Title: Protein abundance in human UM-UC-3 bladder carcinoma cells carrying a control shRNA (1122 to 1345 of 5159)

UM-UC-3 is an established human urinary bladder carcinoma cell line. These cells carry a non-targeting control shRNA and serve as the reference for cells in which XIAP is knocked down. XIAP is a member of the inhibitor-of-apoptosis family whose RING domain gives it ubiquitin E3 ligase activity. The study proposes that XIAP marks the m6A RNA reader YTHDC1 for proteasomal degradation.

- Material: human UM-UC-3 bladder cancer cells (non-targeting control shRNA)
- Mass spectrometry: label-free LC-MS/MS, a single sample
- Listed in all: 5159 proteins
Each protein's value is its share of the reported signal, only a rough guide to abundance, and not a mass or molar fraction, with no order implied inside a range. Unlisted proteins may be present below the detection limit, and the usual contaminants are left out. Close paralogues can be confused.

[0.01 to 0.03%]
- ACAD9 Complex I assembly factor ACAD9, mitochondrial
- ACOT1 Acyl-coenzyme A thioesterase 1
- ADK Adenosine kinase
- AFAP1L2 Actin filament-associated protein 1-like 2
- AFG3L2 Mitochondrial inner membrane m-AAA protease component AFG3L2
- AK4 Adenylate kinase 4, mitochondrial
- ALDH3A2 Aldehyde dehydrogenase family 3 member A2
- ALDH9A1 4-trimethylaminobutyraldehyde dehydrogenase
- AP1B1 AP-1 complex subunit beta-1
- AP1G1 AP-1 complex subunit gamma-1
- ARFGEF1 Brefeldin A-inhibited guanine nucleotide-exchange protein 1
- ARHGEF2 Rho guanine nucleotide exchange factor 2
- ARPC1A Actin-related protein 2/3 complex subunit 1A
- ARPC3 Actin-related protein 2/3 complex subunit 3
- ARPC5 Actin-related protein 2/3 complex subunit 5
- ATP5ME ATP synthase F(0) complex subunit e, mitochondrial
- ATP5MG ATP synthase F(0) complex subunit g, mitochondrial
- ATR Serine/threonine-protein kinase ATR
- BAG3 BAG family molecular chaperone regulator 3
- BCCIP BRCA2 and CDKN1A-interacting protein
- BLVRA Biliverdin reductase A
- CAPG Macrophage-capping protein
- CBR1 Carbonyl reductase [NADPH] 1
- CBX5 Chromobox protein homolog 5
- CCDC124 Coiled-coil domain-containing protein 124
- CCDC47 PAT complex subunit CCDC47
- CD151 CD151 antigen
- CEBPZ CCAAT/enhancer-binding protein zeta
- CFL2 Cofilin-2
- CHCHD3 MICOS complex subunit MIC19
- CHD1 Chromodomain-helicase-DNA-binding protein 1
- CHERP Calcium homeostasis endoplasmic reticulum protein
- CIAO2B Cytosolic iron-sulfur assembly component 2B
- CIAPIN1 Anamorsin
- CLINT1 Clathrin interactor 1
- CNPY2 Protein canopy homolog 2
- COMT Catechol O-methyltransferase
- COPE Coatomer subunit epsilon
- COPS3 COP9 signalosome complex subunit 3
- COPS4 COP9 signalosome complex subunit 4
- COPS6 COP9 signalosome complex subunit 6
- CSNK2A2 Casein kinase II subunit alpha'
- CTBP2 C-terminal-binding protein 2
- CUL4B Cullin-4B
- DAZAP1 DAZ-associated protein 1
- DBNL Drebrin-like protein
- DCPS m7GpppX diphosphatase
- DDX10 Probable ATP-dependent RNA helicase DDX10
- DDX27 Probable ATP-dependent RNA helicase DDX27
- DECR1 2,4-dienoyl-CoA reductase [(3E)-enoyl-CoA-producing], mitochondrial
- DNAJB11 DnaJ homolog subfamily B member 11
- DNAJC8 DnaJ homolog subfamily C member 8
- DNMBP Dynamin-binding protein
- DYNC1LI2 Cytoplasmic dynein 1 light intermediate chain 2
- ECH1 Delta(3,5)-Delta(2,4)-dienoyl-CoA isomerase, mitochondrial
- ECHDC1 Ethylmalonyl-CoA decarboxylase
- EDF1 Endothelial differentiation-related factor 1
- EIF2B2 Translation initiation factor eIF2B subunit beta
- EIF3J Eukaryotic translation initiation factor 3 subunit J
- EIF4E Eukaryotic translation initiation factor 4E
- EIF6 Eukaryotic translation initiation factor 6
- ELAC2 Zinc phosphodiesterase ELAC protein 2
- ELOB Elongin-B
- EMG1 Ribosomal RNA small subunit methyltransferase NEP1
- ERAP1 Endoplasmic reticulum aminopeptidase 1
- ERCC6L DNA excision repair protein ERCC-6-like
- ERP44 Endoplasmic reticulum resident protein 44
- FDPS Farnesyl pyrophosphate synthase
- GAR1 H/ACA ribonucleoprotein complex subunit 1
- GATD3B Glutamine amidotransferase-like class 1 domain-containing protein 3B, mitochondrial
- GCLM Glutamate--cysteine ligase regulatory subunit
- GEMIN4 Gem-associated protein 4
- GET3 ATPase GET3
- GFPT1 Glutamine--fructose-6-phosphate aminotransferase [isomerizing] 1
- GHITM Growth hormone-inducible transmembrane protein
- GOLGB1 Golgin subfamily B member 1
- GRHPR Glyoxylate reductase/hydroxypyruvate reductase
- GSTM3 Glutathione S-transferase Mu 3
- H2AC21 Histone H2A type 2-B
- HERC4 Probable E3 ubiquitin-protein ligase HERC4
- HPCAL1 Hippocalcin-like protein 1
- HSPBP1 Hsp70-binding protein 1
- HTATSF1 17S U2 SnRNP complex component HTATSF1
- IDH1 Isocitrate dehydrogenase [NADP] cytoplasmic
- IDH2 Isocitrate dehydrogenase [NADP], mitochondrial
- IDH3B Isocitrate dehydrogenase [NAD] subunit beta, mitochondrial
- IRF2BP2 Interferon regulatory factor 2-binding protein 2
- ITPA Inosine triphosphate pyrophosphatase
- KIFBP KIF-binding protein
- KNTC1 Kinetochore-associated protein 1
- LAMP1 Lysosome-associated membrane glycoprotein 1
- LAP3 Cytosol aminopeptidase
- LRRC47 Leucine-rich repeat-containing protein 47
- LSM8 U6 snRNA-associated Sm-like protein LSm8
- LUC7L Putative RNA-binding protein Luc7-like 1
- LYPLA1 Acyl-protein thioesterase 1
- MACROH2A2 Core histone macro-H2A.2
- MANF Mesencephalic astrocyte-derived neurotrophic factor
- MAP2K1 Dual specificity mitogen-activated protein kinase kinase 1
- MCTS1 Malignant T-cell-amplified sequence 1
- MICAL1 [F-actin]-monooxygenase MICAL1
- MIER1 Mesoderm induction early response protein 1
- MON2 Protein MON2 homolog
- MPST 3-mercaptopyruvate sulfurtransferase
- MRPS16 Small ribosomal subunit protein bS16m
- MRPS22 Small ribosomal subunit protein mS22
- MTCH2 Mitochondrial carrier homolog 2
- MTHFD2 Bifunctional methylenetetrahydrofolate dehydrogenase/cyclohydrolase, mitochondrial
- MTPN Myotrophin
- MYO1B Unconventional myosin-Ib
- MYO6 Unconventional myosin-VI
- NAA50 N-alpha-acetyltransferase 50
- NAPA Alpha-soluble NSF attachment protein
- NCAPG Condensin complex subunit 3
- NDUFA10 NADH dehydrogenase [ubiquinone] 1 alpha subcomplex subunit 10, mitochondrial
- NDUFA9 NADH dehydrogenase [ubiquinone] 1 alpha subcomplex subunit 9, mitochondrial
- NEDD8 Ubiquitin-like protein NEDD8
- NHLRC2 NHL repeat-containing protein 2
- NIBAN1 Protein Niban 1
- NIFK MKI67 FHA domain-interacting nucleolar phosphoprotein
- NIT2 Omega-amidase NIT2
- NMD3 60S ribosomal export protein NMD3
- NOB1 RNA-binding protein NOB1
- NOC2L Nucleolar complex protein 2 homolog
- NOL11 Nucleolar protein 11
- NUCB1 Nucleobindin-1
- NUP107 Nuclear pore complex protein Nup107
- NUP50 Nuclear pore complex protein Nup50
- NUP88 Nuclear pore complex protein Nup88
- NUP98 Nuclear pore complex protein Nup98-Nup96
- OSMR Oncostatin-M-specific receptor subunit beta
- PCMT1 Protein-L-isoaspartate(D-aspartate) O-methyltransferase
- PDAP1 28 kDa heat- and acid-stable phosphoprotein
- PEA15 Astrocytic phosphoprotein PEA-15
- PHAX Phosphorylated adapter RNA export protein
- PICALM Phosphatidylinositol-binding clathrin assembly protein
- PITRM1 Presequence protease, mitochondrial
- PLCG1 1-phosphatidylinositol 4,5-bisphosphate phosphodiesterase gamma-1
- PMPCA Mitochondrial-processing peptidase subunit alpha
- PMPCB Mitochondrial-processing peptidase subunit beta
- POLR1E DNA-directed RNA polymerase I subunit RPA49
- POLR2A DNA-directed RNA polymerase II subunit RPB1
- PPIH Peptidyl-prolyl cis-trans isomerase H
- PSMD5 26S proteasome non-ATPase regulatory subunit 5
- PSME1 Proteasome activator complex subunit 1
- PSME2 Proteasome activator complex subunit 2
- PTPN11 Tyrosine-protein phosphatase non-receptor type 11
- PWP1 Periodic tryptophan protein 1 homolog
- RAB14 Ras-related protein Rab-14
- RAB8A Ras-related protein Rab-8A
- RACGAP1 Rac GTPase-activating protein 1
- RANBP3 Ran-binding protein 3
- RAP1GDS1 Rap1 GTPase-GDP dissociation stimulator 1
- RBM12 RNA-binding protein 12
- RBM12B RNA-binding protein 12B
- RBM25 RNA-binding protein 25
- RDH11 Retinol dehydrogenase 11
- RELA Transcription factor p65
- REXO2 Oligoribonuclease, mitochondrial
- RFC4 Replication factor C subunit 4
- RO60 RNA-binding protein RO60
- SART1 U4/U6.U5 tri-snRNP-associated protein 1
- SEC23B Protein transport protein Sec23B
- SEC23IP SEC23-interacting protein
- SEPTIN2 Septin-2
- SF3A2 Splicing factor 3A subunit 2
- SLC25A13 Electrogenic aspartate/glutamate antiporter SLC25A13, mitochondrial
- SMARCA2 SWI/SNF-related matrix-associated actin-dependent regulator of chromatin subfamily A member 2
- SMCHD1 Structural maintenance of chromosomes flexible hinge domain-containing protein 1
- SNRPA1 U2 small nuclear ribonucleoprotein A'
- SNRPC U1 small nuclear ribonucleoprotein C
- SNU13 NHP2-like protein 1
- SNW1 SNW domain-containing protein 1
- SNX5 Sorting nexin-5
- SNX6 Sorting nexin-6
- SOAT1 Sterol O-acyltransferase 1
- SRPK1 SRSF protein kinase 1
- SRPRA Signal recognition particle receptor subunit alpha
- SSR1 Translocon-associated protein subunit alpha
- SUCLA2 Succinate--CoA ligase [ADP-forming] subunit beta, mitochondrial
- SYAP1 Synapse-associated protein 1
- TBC1D5 TBC1 domain family member 5
- THOC2 THO complex subunit 2
- TIPRL TIP41-like protein
- TJP1 Tight junction protein 1
- TM9SF2 Transmembrane 9 superfamily member 2
- TMED2 Transmembrane emp24 domain-containing protein 2
- TMED7 Transmembrane emp24 domain-containing protein 7
- TMED9 Transmembrane emp24 domain-containing protein 9
- TMEM33 Transmembrane protein 33
- TMX3 Protein disulfide-isomerase TMX3
- TNPO3 Transportin-3
- TOP2B DNA topoisomerase 2-beta
- TRA2B Transformer-2 protein homolog beta
- TRIP12 E3 ubiquitin-protein ligase TRIP12
- TRMT5 tRNA (guanine(37)-N(1))-methyltransferase
- TTC1 Tetratricopeptide repeat protein 1
- TTLL12 Tubulin--tyrosine ligase-like protein 12
- TXNDC12 Thioredoxin domain-containing protein 12
- UBA6 Ubiquitin-like modifier-activating enzyme 6
- UBE2K Ubiquitin-conjugating enzyme E2 K
- UBLCP1 Ubiquitin-like domain-containing CTD phosphatase 1
- UBTF Nucleolar transcription factor 1
- UFL1 E3 UFM1-protein ligase 1
- UGGT1 UDP-glucose:glycoprotein glucosyltransferase 1
- UHRF1 E3 ubiquitin-protein ligase UHRF1
- USP24 Ubiquitin carboxyl-terminal hydrolase 24
- UTP14A U3 small nucleolar RNA-associated protein 14 homolog A
- VASP Vasodilator-stimulated phosphoprotein
- VPS26A Vacuolar protein sorting-associated protein 26A
- VTA1 Vacuolar protein sorting-associated protein VTA1 homolog
- WDR3 WD repeat-containing protein 3
- WDR43 WD repeat-containing protein 43
- WDR75 WD repeat-containing protein 75
- WDR77 Methylosome protein WDR77
- WDR82 WD repeat-containing protein 82
- XPO7 Exportin-7
- YTHDF3 YTH domain-containing family protein 3
- ZFR Zinc finger RNA-binding protein
- ZMPSTE24 CAAX prenyl protease 1 homolog
- ZNF207 BUB3-interacting and GLEBS motif-containing protein ZNF207
- ZNF326 DBIRD complex subunit ZNF326
- ZW10 Centromere/kinetochore protein zw10 homolog
- ZYX Zyxin